F9 (Coagulation factor IX) in Gallus gallus

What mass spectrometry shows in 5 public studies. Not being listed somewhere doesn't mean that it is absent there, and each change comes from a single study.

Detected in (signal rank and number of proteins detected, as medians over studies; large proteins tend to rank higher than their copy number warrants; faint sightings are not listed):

* egg yolk [no. 47 of 110 (1 study)]
* blood plasma [no. 150 of 410 (2 studies, 91 to 200)]
* liver [no. 2500 of 5300 (1 study)]

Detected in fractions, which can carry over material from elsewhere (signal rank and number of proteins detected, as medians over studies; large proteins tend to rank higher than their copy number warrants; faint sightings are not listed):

* egg yolk, extracellular vesicles [no. 100 of 490 (1 study)]